# Callithrix jacchus C-1-tetrahydrofolate synthase, cytoplasmic (MTHFD1)

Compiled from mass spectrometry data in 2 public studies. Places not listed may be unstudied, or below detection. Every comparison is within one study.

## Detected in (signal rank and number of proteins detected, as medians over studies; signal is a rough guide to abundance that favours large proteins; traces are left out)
testicular peritubular cells | rank 180 of 2200 (1 study)
testis | rank 820 of 2500 (1 study)

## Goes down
bleomycin (25 µg/ml, 24 h, analysed after 10 days) vs DMSO vehicle, in immortalized marmoset testicular peritubular cells (iMKTPC) in culture: 1.9× (n=4)